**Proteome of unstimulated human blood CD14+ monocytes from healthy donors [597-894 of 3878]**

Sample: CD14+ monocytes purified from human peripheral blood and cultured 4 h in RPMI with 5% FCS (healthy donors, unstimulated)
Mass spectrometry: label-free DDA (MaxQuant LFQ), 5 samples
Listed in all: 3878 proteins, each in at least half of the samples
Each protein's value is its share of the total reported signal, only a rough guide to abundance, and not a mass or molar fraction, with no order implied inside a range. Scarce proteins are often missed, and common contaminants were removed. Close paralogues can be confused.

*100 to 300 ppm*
ABI1 Abl interactor 1
ABRACL Costars family protein ABRACL
ACAA1 3-ketoacyl-CoA thiolase, peroxisomal
ACADM Medium-chain specific acyl-CoA dehydrogenase, mitochondrial
ADAR Double-stranded RNA-specific adenosine deaminase
ADD1 Alpha-adducin
ADSS2 Adenylosuccinate synthetase isozyme 2
AGFG1 Arf-GAP domain and FG repeat-containing protein 1
AIMP1 Aminoacyl tRNA synthase complex-interacting multifunctional protein 1
AKR1B1 Aldo-keto reductase family 1 member B1
AKR7A2 Aflatoxin B1 aldehyde reductase member 2
ALDH4A1 Delta-1-pyrroline-5-carboxylate dehydrogenase, mitochondrial
ALDOC Fructose-bisphosphate aldolase C
ANP32B Acidic leucine-rich nuclear phosphoprotein 32 family member B
ANPEP Aminopeptidase N
APEH Acylamino-acid-releasing enzyme
APMAP Adipocyte plasma membrane-associated protein
APPL1 DCC-interacting protein 13-alpha
APRT Adenine phosphoribosyltransferase
ARHGAP25 Rho GTPase-activating protein 25
ARHGEF2 Rho guanine nucleotide exchange factor 2
ARHGEF6 Rho guanine nucleotide exchange factor 6
ARPC2 Actin-related protein 2/3 complex subunit 2
ATP2A2 Sarcoplasmic/endoplasmic reticulum calcium ATPase 2
ATP5PF ATP synthase peripheral stalk subunit F6, mitochondrial
BANF1 Barrier-to-autointegration factor
BCLAF1 Bcl-2-associated transcription factor 1
CACYBP Calcyclin-binding protein
CAND1 Cullin-associated NEDD8-dissociated protein 1
CBX1 Chromobox protein homolog 1
CCDC88B Coiled-coil domain-containing protein 88B
CDC5L Cell division cycle 5-like protein
CELF2 CUGBP Elav-like family member 2
CHCHD3 MICOS complex subunit MIC19
CHD4 Chromodomain-helicase-DNA-binding protein 4
CLTB Clathrin light chain B
CMPK1 UMP-CMP kinase
CNPY3 Protein canopy homolog 3
COLGALT1 Procollagen galactosyltransferase 1
COPG1 Coatomer subunit gamma-1
CORO1B Coronin-1B
COX6A1 Cytochrome c oxidase subunit 6A1, mitochondrial
CRIP1 Cysteine-rich protein 1
CRKL Crk-like protein
CS Citrate synthase, mitochondrial
CSK Tyrosine-protein kinase CSK
DAZAP1 DAZ-associated protein 1
DCTN2 Dynactin subunit 2
DDT/DDTL D-dopachrome decarboxylase
DDX39A ATP-dependent RNA helicase DDX39A
DECR1 2,4-dienoyl-CoA reductase [(3E)-enoyl-CoA-producing], mitochondrial
DEF6 Differentially expressed in FDCP 6 homolog
DLD Dihydrolipoyl dehydrogenase, mitochondrial
DLST Dihydrolipoyllysine-residue succinyltransferase component of 2-oxoglutarate dehydrogenase complex, mitochondrial
DNAJC7 DnaJ homolog subfamily C member 7
DNM2 Dynamin-2
DOK2 Docking protein 2
DOK3 Docking protein 3
DPP3 Dipeptidyl peptidase 3
DPYD Dihydropyrimidine dehydrogenase [NADP(+)]
DYNC1I2 Cytoplasmic dynein 1 intermediate chain 2
DYSF Dysferlin
ECHS1 Enoyl-CoA hydratase, mitochondrial
EEA1 Early endosome antigen 1
EFTUD2 116 kDa U5 small nuclear ribonucleoprotein component
EHD1 EH domain-containing protein 1
EHD4 EH domain-containing protein 4
EIF1AX/EIF1AY Eukaryotic translation initiation factor 1A, X-chromosomal
EIF2S1 Eukaryotic translation initiation factor 2 subunit 1
EIF3C/EIF3CL Eukaryotic translation initiation factor 3 subunit C
EIF3G Eukaryotic translation initiation factor 3 subunit G
EIF4B Eukaryotic translation initiation factor 4B
EIF4G1 Eukaryotic translation initiation factor 4 gamma 1
ELAVL1 ELAV-like protein 1
ERP44 Endoplasmic reticulum resident protein 44
EVI2B Protein EVI2B
FAM107B Protein FAM107B
FAM120A Constitutive coactivator of PPAR-gamma-like protein 1
FCER1G High affinity immunoglobulin epsilon receptor subunit gamma
FEN1 Flap endonuclease 1
FGA Fibrinogen alpha chain
G3BP1 Ras GTPase-activating protein-binding protein 1
GAA Lysosomal alpha-glucosidase
GALK1 Galactokinase
GIT2 ARF GTPase-activating protein GIT2
GMIP GEM-interacting protein
GRK2 Beta-adrenergic receptor kinase 1
GSR Glutathione reductase, mitochondrial
H3-3A Histone H3.3
H3C15/H3-4/H3-5 Histone H3.2
HCFC1 Host cell factor 1
HEBP2 Heme-binding protein 2
HEXB Beta-hexosaminidase subunit beta
HMOX1 Heme oxygenase 1
HPRT1 Hypoxanthine-guanine phosphoribosyltransferase
HSD17B4 Peroxisomal multifunctional enzyme type 2
HUWE1 E3 ubiquitin-protein ligase HUWE1
IFI16 Gamma-interferon-inducible protein 16
ILF2 Interleukin enhancer-binding factor 2
IMPDH1 Inosine-5'-monophosphate dehydrogenase 1
INPP5D Phosphatidylinositol 3,4,5-trisphosphate 5-phosphatase 1
ITGA2B Integrin alpha-IIb
ITGAL Integrin alpha-L
JPT1 Jupiter microtubule associated homolog 1
KHDRBS1 KH domain-containing, RNA-binding, signal transduction-associated protein 1
KTN1 Kinectin
LAMTOR5 Ragulator complex protein LAMTOR5
LBR Delta(14)-sterol reductase LBR
LCP2 Lymphocyte cytosolic protein 2
LMNA Prelamin-A/C
LRPPRC Leucine-rich PPR motif-containing protein, mitochondrial
LRRC59 Leucine-rich repeat-containing protein 59
LYN Tyrosine-protein kinase Lyn
MAPK1 Mitogen-activated protein kinase 1
MAPK14 Mitogen-activated protein kinase 14
MARCKS Myristoylated alanine-rich C-kinase substrate
ME2 NAD-dependent malic enzyme, mitochondrial
MICAL1 [F-actin]-monooxygenase MICAL1
MYOF Myoferlin
NAP1L1 Nucleosome assembly protein 1-like 1
NEDD8 Ubiquitin-like protein NEDD8
NIBAN1 Protein Niban 1
NIBAN2 Protein Niban 2
NIT2 Omega-amidase NIT2
NOP56 Nucleolar protein 56
NPEPPS Puromycin-sensitive aminopeptidase
NSFL1C NSFL1 cofactor p47
NUCKS1 Nuclear ubiquitous casein and cyclin-dependent kinase substrate 1
OGDH 2-oxoglutarate dehydrogenase complex component E1
PA2G4 Proliferation-associated protein 2G4
PACSIN2 Protein kinase C and casein kinase substrate in neurons protein 2
PARP1 Poly [ADP-ribose] polymerase 1
Pcbp2 Poly(rC)-binding protein 2
PCK2 Phosphoenolpyruvate carboxykinase [GTP], mitochondrial
PCNP PEST proteolytic signal-containing nuclear protein
PDAP1 28 kDa heat- and acid-stable phosphoprotein
PDCD4 Programmed cell death protein 4
PDXK Pyridoxal kinase
PFKL ATP-dependent 6-phosphofructokinase, liver type
PHB2 Prohibitin-2
PHF3 PHD finger protein 3
PICALM Phosphatidylinositol-binding clathrin assembly protein
PIN1 Peptidyl-prolyl cis-trans isomerase NIMA-interacting 1
PLBD1 Phospholipase B-like 1
PNN Pinin
PPA1 Inorganic pyrophosphatase
PPM1G Protein phosphatase 1G
PPP1CA Serine/threonine-protein phosphatase PP1-alpha catalytic subunit
PPP1R12A Protein phosphatase 1 regulatory subunit 12A
PPP6R1 Serine/threonine-protein phosphatase 6 regulatory subunit 1
PREP Prolyl endopeptidase
PRKAR2A cAMP-dependent protein kinase type II-alpha regulatory subunit
PRKCB Protein kinase C beta type
PRPF8 Pre-mRNA-processing-splicing factor 8
PSMA3 Proteasome subunit alpha type-3
PSMB10 Proteasome subunit beta type-10
PSMB8 Proteasome subunit beta type-8
PSMC1 26S proteasome regulatory subunit 4
PSMD4 26S proteasome non-ATPase regulatory subunit 4
PSMD7 26S proteasome non-ATPase regulatory subunit 7
PSMD9 26S proteasome non-ATPase regulatory subunit 9
PSPC1 Paraspeckle component 1
PSTPIP1 Proline-serine-threonine phosphatase-interacting protein 1
PTPN12 Tyrosine-protein phosphatase non-receptor type 12
PXN Paxillin
PYM1 Partner of Y14 and mago
QKI KH domain-containing RNA-binding protein QKI
RAB11B/RAB11A Ras-related protein Rab-11B
RAB5C Ras-related protein Rab-5C
RAC1/RAC3 Ras-related C3 botulinum toxin substrate 1
RALY RNA-binding protein Raly
RBM39 RNA-binding protein 39
RCC2 Protein RCC2
ROCK1 Rho-associated protein kinase 1
RPL11 Large ribosomal subunit protein uL5
RPL26 Large ribosomal subunit protein uL24
RPL31 Large ribosomal subunit protein eL31
RPS11 Small ribosomal subunit protein uS17
RPS3 Small ribosomal subunit protein uS3
RUFY1 RUN and FYVE domain-containing protein 1
RUVBL1 RuvB-like 1
RUVBL2 RuvB-like 2
SASH3 SAM and SH3 domain-containing protein 3
SCP2 Sterol carrier protein 2
SDHA Succinate dehydrogenase [ubiquinone] flavoprotein subunit, mitochondrial
SERPINB10 Serpin B10
SERPINB2 Plasminogen activator inhibitor 2
SERPINB6 Serpin B6
SH3BP1 SH3 domain-binding protein 1
SHMT2 Serine hydroxymethyltransferase, mitochondrial
SHTN1 Shootin-1
SKAP2 Src kinase-associated phosphoprotein 2
SKP1 S-phase kinase-associated protein 1
SMAP Small acidic protein
SNAP23 Synaptosomal-associated protein 23
SNRNP70 U1 small nuclear ribonucleoprotein 70 kDa
SNW1 SNW domain-containing protein 1
SNX3 Sorting nexin-3
SOD2 Superoxide dismutase [Mn], mitochondrial
SRP9 Signal recognition particle 9 kDa protein
SRRT Serrate RNA effector molecule homolog
SRSF4 Serine/arginine-rich splicing factor 4
SRSF9 Serine/arginine-rich splicing factor 9
SSBP1 Single-stranded DNA-binding protein, mitochondrial
ST13/ST13P5 Hsc70-interacting protein
STAT1 Signal transducer and activator of transcription 1-alpha/beta
STAT2 Signal transducer and activator of transcription 2
STK4 Serine/threonine-protein kinase 4
STMN2 Stathmin-2
SUCLG2 Succinate--CoA ligase [GDP-forming] subunit beta, mitochondrial
SYNE2 Nesprin-2
TBCB Tubulin-folding cofactor B
TMA7 Translation machinery-associated protein 7
TOM1 Target of Myb1 membrane trafficking protein
TOP1 DNA topoisomerase 1
TPM2 Tropomyosin beta chain
TRIM25 E3 ubiquitin/ISG15 ligase TRIM25
TWF2 Twinfilin-2
TXNDC17 Thioredoxin domain-containing protein 17
TXNDC5 Thioredoxin domain-containing protein 5
UBA2 SUMO-activating enzyme subunit 2
UBE2V2 Ubiquitin-conjugating enzyme E2 variant 2
VAMP3 Vesicle-associated membrane protein 3
VDAC1 Non-selective voltage-gated ion channel VDAC1
VPS4A Vacuolar protein sorting-associated protein 4A
VPS4B Vacuolar protein sorting-associated protein 4B
XPNPEP1 Xaa-Pro aminopeptidase 1
XRN2 5'-3' exoribonuclease 2
YARS1 Tyrosine--tRNA ligase, cytoplasmic
ZNF185 Zinc finger protein 185

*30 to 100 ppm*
ACP1 Low molecular weight phosphotyrosine protein phosphatase
ADA2 Adenosine deaminase 2
ADGRE5 Adhesion G protein-coupled receptor E5
AGTRAP Type-1 angiotensin II receptor-associated protein
AHCY Adenosylhomocysteinase
ALDH16A1 Aldehyde dehydrogenase family 16 member A1
AP1B1 AP-1 complex subunit beta-1
ARAP1 Arf-GAP with Rho-GAP domain, ANK repeat and PH domain-containing protein 1
ARHGAP30 Rho GTPase-activating protein 30
ATP5IF1 ATPase inhibitor, mitochondrial
BOLA2 BolA-like protein 2
BTF3L4 Transcription factor BTF3 homolog 4
CARHSP1 Calcium-regulated heat-stable protein 1
CCAR1 Cell division cycle and apoptosis regulator protein 1
CD74 HLA class II histocompatibility antigen gamma chain
DIAPH2 Protein diaphanous homolog 2
ENSA Alpha-endosulfine
EPB41L3 Band 4.1-like protein 3
GIMAP1-GIMAP5 GIMAP1-GIMAP5 readthrough
GMFB Glia maturation factor beta
GSTO1 Glutathione S-transferase omega-1
HDLBP Vigilin
HEBP1 Heme-binding protein 1
HMGB3 High mobility group protein B3
HSD17B10 3-hydroxyacyl-CoA dehydrogenase type-2
ILK Scaffold protein ILK
ITGB3 Integrin beta-3
KARS1 Lysine--tRNA ligase
LILRB2 Leukocyte immunoglobulin like receptor B2
LRRC47 Leucine-rich repeat-containing protein 47
MAGOH Protein mago nashi homolog
MAN2B1 Lysosomal alpha-mannosidase
MTA2 Metastasis-associated protein MTA2
NDUFS6 NADH dehydrogenase [ubiquinone] iron-sulfur protein 6, mitochondrial
NDUFV3 NADH dehydrogenase [ubiquinone] flavoprotein 3, mitochondrial
NOP58 Nucleolar protein 58
PLCB2 1-phosphatidylinositol 4,5-bisphosphate phosphodiesterase beta-2
PLCG2 1-phosphatidylinositol 4,5-bisphosphate phosphodiesterase gamma-2
PPA2 Inorganic pyrophosphatase 2, mitochondrial
PPP1R9B Neurabin-2
PSMB1 Proteasome subunit beta type-1
RAB11FIP1 Rab11 family-interacting protein 1
RB1CC1 RB1-inducible coiled-coil protein 1
RCC1 Regulator of chromosome condensation
RNPS1 RNA-binding protein with serine-rich domain 1
RPL28 Large ribosomal subunit protein eL28
RPL9 Large ribosomal subunit protein uL6
RPS25 Small ribosomal subunit protein eS25
RPS27 Small ribosomal subunit protein eS27
SEC16A Protein transport protein Sec16A
SEC31A Protein transport protein Sec31A
SLC25A24 Mitochondrial adenyl nucleotide antiporter SLC25A24
SLC25A3 Solute carrier family 25 member 3
SMARCA5 SWI/SNF-related matrix-associated actin-dependent regulator of chromatin subfamily A member 5
SNRNP200 U5 small nuclear ribonucleoprotein 200 kDa helicase
SNRPA U1 small nuclear ribonucleoprotein A
TCERG1 Transcription elongation regulator 1
THBS1 Thrombospondin-1
TMX1 Thioredoxin-related transmembrane protein 1
TOLLIP Toll-interacting protein
TPP1 Tripeptidyl-peptidase 1
TST Thiosulfate sulfurtransferase
U2AF1 Splicing factor U2AF 35 kDa subunit
UBAP2L Ubiquitin-associated protein 2-like
UFM1 Ubiquitin-fold modifier 1
UGP2 UTP--glucose-1-phosphate uridylyltransferase
USP14 Ubiquitin carboxyl-terminal hydrolase 14
UTRN Utrophin